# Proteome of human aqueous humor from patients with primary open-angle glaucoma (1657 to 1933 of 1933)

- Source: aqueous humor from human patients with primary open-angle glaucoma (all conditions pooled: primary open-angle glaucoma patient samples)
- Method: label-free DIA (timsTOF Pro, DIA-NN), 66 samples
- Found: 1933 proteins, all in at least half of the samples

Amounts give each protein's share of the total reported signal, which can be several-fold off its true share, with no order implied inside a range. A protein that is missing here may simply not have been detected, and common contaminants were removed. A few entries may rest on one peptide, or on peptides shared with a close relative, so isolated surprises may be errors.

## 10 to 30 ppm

| gene | protein name |
| --- | --- |
| ACP3 | Prostatic acid phosphatase |
| ADGRL2 | Adhesion G protein-coupled receptor L2 |
| ALAD | Delta-aminolevulinic acid dehydratase |
| ALOXE3 | Hydroperoxide isomerase ALOXE3 |
| ARR3 | Arrestin-C |
| ATP1A3 | Sodium/potassium-transporting ATPase subunit alpha-3 |
| B4GALNT4 | N-acetyl-beta-glucosaminyl-glycoprotein 4-beta-N-acetylgalactosaminyltransferase 1 |
| BAMBI | BMP and activin membrane-bound inhibitor homolog |
| BPGM | Bisphosphoglycerate mutase |
| CAMK2B | Calcium/calmodulin-dependent protein kinase type II subunit beta |
| CILP2 | Cartilage intermediate layer protein 2 |
| CIRBP | Cold-inducible RNA-binding protein |
| CNTN5 | Contactin-5 |
| CPPED1 | Serine/threonine-protein phosphatase CPPED1 |
| CRABP2 | Cellular retinoic acid-binding protein 2 |
| EMC10 | ER membrane protein complex subunit 10 |
| F7 | Coagulation factor VII |
| FDPS | Farnesyl pyrophosphate synthase |
| GDA | Guanine deaminase |
| HAAO | 3-hydroxyanthranilate 3,4-dioxygenase |
| MAP1LC3B2/MAP1LC3B | Microtubule-associated protein 1 light chain 3 beta 2 |
| NETO2 | Neuropilin and tolloid-like protein 2 |
| NOTCH1 | Neurogenic locus notch homolog protein 1 |
| NRG2 | Pro-neuregulin-2, membrane-bound isoform |
| NUDC | Nuclear migration protein nudC |
| NUTF2 | Nuclear transport factor 2 |
| PI3 | Elafin |
| RAB5C | Ras-related protein Rab-5C |
| RNF150 | RING finger protein 150 |
| S100A14 | Protein S100-A14 |
| SLURP2 | Secreted Ly-6/uPAR domain-containing protein 2 |
| SRPX | Sushi repeat-containing protein SRPX |
| TGFB1 | Transforming growth factor beta-1 proprotein |
| TMEFF2 | Tomoregulin-2 |
| WFDC5 | WAP four-disulfide core domain protein 5 |
| YME1L1 | ATP-dependent zinc metalloprotease YME1L1 |

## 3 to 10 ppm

| symbol | protein name |
| --- | --- |
| A4GALT | Lactosylceramide 4-alpha-galactosyltransferase |
| ACP6 | Lysophosphatidic acid phosphatase type 6 |
| ACTN1 | Alpha-actinin-1 |
| ACVR1B | Activin receptor type-1B |
| ACY1 | Aminoacylase-1 |
| ADAMTSL5 | ADAMTS-like protein 5 |
| ADGRA3 | Adhesion G protein-coupled receptor A3 |
| ADGRB3 | Adhesion G protein-coupled receptor B3 |
| ADPGK | ADP-dependent glucokinase |
| AGL | Glycogen debranching enzyme |
| AKAP12 | A-kinase anchor protein 12 |
| AKR1B10 | Aldo-keto reductase family 1 member B10 |
| ANGPTL4 | Angiopoietin-related protein 4 |
| ANTXR1 | Anthrax toxin receptor 1 |
| ANXA11 | Annexin A11 |
| ANXA7 | Annexin A7 |
| AP2A1 | AP-2 complex subunit alpha-1 |
| APEX1 | DNA repair nuclease/redox regulator APEX1 |
| ATRNL1 | Attractin-like protein 1 |
| B4GALT3 | Beta-1,4-galactosyltransferase 3 |
| BDH2 | Dehydrogenase/reductase SDR family member 6 |
| BLVRA | Biliverdin reductase A |
| BMP2 | Bone morphogenetic protein 2 |
| BPIFA1 | BPI fold-containing family A member 1 |
| C11orf87 | Uncharacterized protein C11orf87 |
| C1GALT1 | Glycoprotein-N-acetylgalactosamine 3-beta-galactosyltransferase 1 |
| CA4 | Carbonic anhydrase 4 |
| CAB39 | Calcium-binding protein 39 |
| CAMP | Cathelicidin antimicrobial peptide |
| CAND1 | Cullin-associated NEDD8-dissociated protein 1 |
| CAPN2 | Calpain-2 catalytic subunit |
| CASQ2 | Calsequestrin-2 |
| CCT3 | T-complex protein 1 subunit gamma |
| CD302 | CD302 antigen |
| CD33 | Myeloid cell surface antigen CD33 |
| CDH10 | Cadherin-10 |
| CHST11 | Carbohydrate sulfotransferase 11 |
| CHST6 | Carbohydrate sulfotransferase 6 |
| CHSY3 | Chondroitin sulfate synthase 3 |
| CLCC1 | Chloride channel CLIC-like protein 1 |
| CLTC | Clathrin heavy chain 1 |
| CNPY3 | Protein canopy homolog 3 |
| CNPY4 | Protein canopy homolog 4 |
| COL21A1 | Collagen alpha-1(XXI) chain |
| COLEC11 | Collectin-11 |
| CORO1A | Coronin-1A |
| CPA6 | Carboxypeptidase A6 |
| CPS1 | Carbamoyl-phosphate synthase [ammonia], mitochondrial |
| CRKL | Crk-like protein |
| CS | Citrate synthase, mitochondrial |
| CSF2RA | Granulocyte-macrophage colony-stimulating factor receptor subunit alpha |
| CSRP1 | Cysteine and glycine-rich protein 1 |
| CTSG | Cathepsin G |
| DDOST | Dolichyl-diphosphooligosaccharide--protein glycosyltransferase 48 kDa subunit |
| DDX39B | Spliceosome RNA helicase DDX39B |
| DDX3X | ATP-dependent RNA helicase DDX3X |
| DKK4 | Dickkopf-related protein 4 |
| DLL1 | Delta-like protein 1 |
| EFHD2 | EF-hand domain-containing protein D2 |
| ELN | Elastin |
| EPGN | Epigen |
| EPHB4 | Ephrin type-B receptor 4 |
| ERVMER34-1 | Endogenous retroviral envelope protein HEMO |
| ESM1 | Endothelial cell-specific molecule 1 |
| FABP2 | Fatty acid-binding protein, intestinal |
| FAM234A | Protein FAM234A |
| FAS | Tumor necrosis factor receptor superfamily member 6 |
| FASN | Fatty acid synthase |
| FBLL1 | RNA 2'-O-methyltransferase FBLL1 |
| FGFR4 | Fibroblast growth factor receptor 4 |
| FKBP3 | Peptidyl-prolyl cis-trans isomerase FKBP3 |
| FKBP4 | Peptidyl-prolyl cis-trans isomerase FKBP4 |
| FKRP | Ribitol 5-phosphate transferase FKRP |
| FLRT1 | Leucine-rich repeat transmembrane protein FLRT1 |
| FURIN | Furin |
| FZD1 | Frizzled-1 |
| GABARAPL2 | Gamma-aminobutyric acid receptor-associated protein-like 2 |
| GAL3ST4 | Galactose-3-O-sulfotransferase 4 |
| GALNT13 | Polypeptide N-acetylgalactosaminyltransferase 13 |
| GALNT6 | Polypeptide N-acetylgalactosaminyltransferase 6 |
| GMFB | Glia maturation factor beta |
| GPX4 | Phospholipid hydroperoxide glutathione peroxidase GPX4 |
| GUK1 | Guanylate kinase |
| GYG1 | Glycogenin-1 |
| HEPACAM2 | HEPACAM family member 2 |
| HEPH | Hephaestin |
| HGF | Hepatocyte growth factor |
| HK1 | Hexokinase-1 |
| HLA-DPA1 | HLA class II histocompatibility antigen, DP alpha 1 chain |
| HMGA1 | High mobility group protein HMG-I/HMG-Y |
| HNRNPC | Heterogeneous nuclear ribonucleoproteins C1/C2 |
| HS3ST3B1 | Heparan sulfate glucosamine 3-O-sulfotransferase 3B1 |
| HSD17B4 | Peroxisomal multifunctional enzyme type 2 |
| HSPD1 | 60 kDa heat shock protein, mitochondrial |
| IDE | Insulin-degrading enzyme |
| IGHV2-70 | Immunoglobulin heavy variable 2-70 |
| IGHV4-4 | Immunoglobulin heavy variable 4-4 |
| IGLV5-48 | Probable non-functional immunoglobulin lambda variable 5-48 |
| IGSF8 | Immunoglobulin superfamily member 8 |
| IL36G | Interleukin-36 gamma |
| INHBC | Inhibin beta C chain |
| IPO5 | Importin-5 |
| ISYNA1 | Inositol-3-phosphate synthase 1 |
| JAG1 | Protein jagged-1 |
| LDHAL6B | L-lactate dehydrogenase A-like 6B |
| LILRB5 | Leukocyte immunoglobulin-like receptor subfamily B member 5 |
| LNPEP | Leucyl-cystinyl aminopeptidase |
| LRRTM2 | Leucine-rich repeat transmembrane neuronal protein 2 |
| LXN | Latexin |
| LY75 | Lymphocyte antigen 75 |
| LYPD1 | Ly6/PLAUR domain-containing protein 1 |
| LYPLA1 | Acyl-protein thioesterase 1 |
| MAPK1IP1L | MAPK-interacting and spindle-stabilizing protein-like |
| MAPT | Microtubule-associated protein tau |
| MARCO | Macrophage receptor MARCO |
| MCFD2 | Multiple coagulation factor deficiency protein 2 |
| MELTF | Melanotransferrin |
| MGAT3 | Beta-1,4-mannosyl-glycoprotein 4-beta-N-acetylglucosaminyltransferase |
| MGAT4B | Alpha-1,3-mannosyl-glycoprotein 4-beta-N-acetylglucosaminyltransferase B |
| MMP28 | Matrix metalloproteinase-28 |
| MMP9 | Matrix metalloproteinase-9 |
| MPO | Myeloperoxidase |
| MT1E | Metallothionein-1E |
| MT1X | Metallothionein-1X |
| MYH4 | Myosin-4 |
| MYL1 | Myosin light chain 1/3, skeletal muscle isoform |
| NEDD8 | Ubiquitin-like protein NEDD8 |
| NPPA | Natriuretic peptides A |
| NPTN | Neuroplastin |
| NRG3 | Pro-neuregulin-3, membrane-bound isoform |
| NXPH2 | Neurexophilin-2 |
| PAFAH1B1 | Platelet-activating factor acetylhydrolase IB subunit beta |
| PAMR1 | Inactive serine protease PAMR1 |
| PCDH12 | Protocadherin-12 |
| PCOLCE2 | Procollagen C-endopeptidase enhancer 2 |
| PDE6D | Retinal rod rhodopsin-sensitive cGMP 3',5'-cyclic phosphodiesterase subunit delta |
| PDXK | Pyridoxal kinase |
| PFDN2 | Prefoldin subunit 2 |
| PFKP | ATP-dependent 6-phosphofructokinase, platelet type |
| PHGDH | D-3-phosphoglycerate dehydrogenase |
| PKDCC | Extracellular tyrosine-protein kinase PKDCC |
| PLA1A | Phospholipase A1 member A |
| PLA2G1B | Phospholipase A2 |
| PLAUR | Urokinase plasminogen activator surface receptor |
| PLOD2 | Procollagen-lysine,2-oxoglutarate 5-dioxygenase 2 |
| PLPPR4 | Phospholipid phosphatase-related protein type 4 |
| PLXNB1 | Plexin-B1 |
| PODXL | Podocalyxin |
| POFUT1 | GDP-fucose protein O-fucosyltransferase 1 |
| PON2 | Serum paraoxonase/arylesterase 2 |
| PPA2 | Inorganic pyrophosphatase 2, mitochondrial |
| PRB3 | Basic salivary proline-rich protein 3 |
| PRTG | Protogenin |
| PTGFRN | Prostaglandin F2 receptor negative regulator |
| PTGR1 | Prostaglandin reductase 1 |
| PTPA | Serine/threonine-protein phosphatase 2A activator |
| PXYLP1 | 2-phosphoxylose phosphatase 1 |
| PYGB | Glycogen phosphorylase, brain form |
| PYM1 | Partner of Y14 and mago |
| PZP | Pregnancy zone protein |
| QPCTL | Glutaminyl-peptide cyclotransferase-like protein |
| RAB4A | Ras-related protein Rab-4A |
| RAP1B/RAP1A | Ras-related protein Rap-1b |
| ROR1 | Inactive tyrosine-protein kinase transmembrane receptor ROR1 |
| RPL12 | Large ribosomal subunit protein uL11 |
| RPL15 | Large ribosomal subunit protein eL15 |
| RPLP0 | Large ribosomal subunit protein uL10 |
| RPN1 | Dolichyl-diphosphooligosaccharide--protein glycosyltransferase subunit 1 |
| RPS16 | Small ribosomal subunit protein uS9 |
| RPS18 | Small ribosomal subunit protein uS13 |
| RPS3 | Small ribosomal subunit protein uS3 |
| RPSA2/RPSA | Small ribosomal subunit protein uS2B |
| S100A1 | Protein S100-A1 |
| SCGB1D1 | Secretoglobin family 1D member 1 |
| SCGB1D2 | Secretoglobin family 1D member 2 |
| SCIN | Scinderin |
| SDHA | Succinate dehydrogenase [ubiquinone] flavoprotein subunit, mitochondrial |
| SEL1L | Protein sel-1 homolog 1 |
| SEMA3D | Semaphorin-3D |
| SERPINB8 | Serpin B8 |
| SERPINH1 | Serpin H1 |
| SIRPB1 | Signal-regulatory protein beta-1 |
| SLC2A1 | Solute carrier family 2, facilitated glucose transporter member 1 |
| SLIT3 | Slit homolog 3 protein |
| SLITRK5 | SLIT and NTRK-like protein 5 |
| SNCG | Gamma-synuclein |
| SNRPB/SNRPN | Small nuclear ribonucleoprotein-associated proteins B and B' |
| SNRPD3 | Small nuclear ribonucleoprotein Sm D3 |
| SPRING1 | SREBP regulating gene protein |
| SPTAN1 | Spectrin alpha chain, non-erythrocytic 1 |
| SPTBN1 | Spectrin beta chain, non-erythrocytic 1 |
| SRSF2/SRSF8 | Serine/arginine-rich splicing factor 2 |
| SSB | Lupus La protein |
| ST3GAL6 | Type 2 lactosamine alpha-2,3-sialyltransferase |
| STAB1 | Stabilin-1 |
| STIM2 | Stromal interaction molecule 2 |
| TAGLN3 | Transgelin-3 |
| TAX1BP3 | Tax1-binding protein 3 |
| TCTN3 | Tectonic-3 |
| TGM2 | Protein-glutamine gamma-glutamyltransferase 2 |
| TIE1 | Tyrosine-protein kinase receptor Tie-1 |
| TLN1 | Talin-1 |
| TMA7 | Translation machinery-associated protein 7 |
| TMEM108 | Transmembrane protein 108 |
| TOLLIP | Toll-interacting protein |
| TPD52 | Tumor protein D52 |
| TPD52L2 | Tumor protein D54 |
| TPM2 | Tropomyosin beta chain |
| TRHDE | Thyrotropin-releasing hormone-degrading ectoenzyme |
| TUBA1A | Tubulin alpha-1A chain |
| TUBB2A | Tubulin beta-2A chain |
| TXNRD1 | Thioredoxin reductase 1, cytoplasmic |
| TYRO3 | Tyrosine-protein kinase receptor TYRO3 |
| UBE2I | SUMO-conjugating enzyme UBC9 |
| UFM1 | Ubiquitin-fold modifier 1 |
| UNC5A | Netrin receptor UNC5A |
| VAPA | Vesicle-associated membrane protein-associated protein A |
| VDAC2 | Non-selective voltage-gated ion channel VDAC2 |
| XDH | Xanthine dehydrogenase/oxidase |
| XXYLT1 | Xyloside xylosyltransferase 1 |
| YBX1 | Y-box-binding protein 1 |
| YOD1 | Ubiquitin thioesterase OTU1 |

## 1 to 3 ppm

| symbol | protein |
| --- | --- |
| ABAT | 4-aminobutyrate aminotransferase, mitochondrial |
| ABRACL | Costars family protein ABRACL |
| ACAT2 | Acetyl-CoA acetyltransferase, cytosolic |
| CDV3 | Protein CDV3 homolog |
| CHST12 | Carbohydrate sulfotransferase 12 |
| ERO1A | ERO1-like protein alpha |
| FUT8 | Alpha-(1,6)-fucosyltransferase |
| GPT | Alanine aminotransferase 1 |
| HDHD2 | Haloacid dehalogenase-like hydrolase domain-containing protein 2 |
| HFE | Hereditary hemochromatosis protein |
| IGHV8-51-1 | Probable non-functional immunoglobulin heavy variable 8-51-1 |
| ISOC1 | Isochorismatase domain-containing protein 1 |
| KPNB1 | Importin subunit beta-1 |
| LSP1 | Lymphocyte-specific protein 1 |
| MT2A | Metallothionein-2 |
| PDCD5 | Programmed cell death protein 5 |
| RPS13 | Small ribosomal subunit protein uS15 |
| ST6GALNAC1 | Alpha-N-acetylgalactosaminide alpha-2,6-sialyltransferase 1 |
| TNN | Tenascin-N |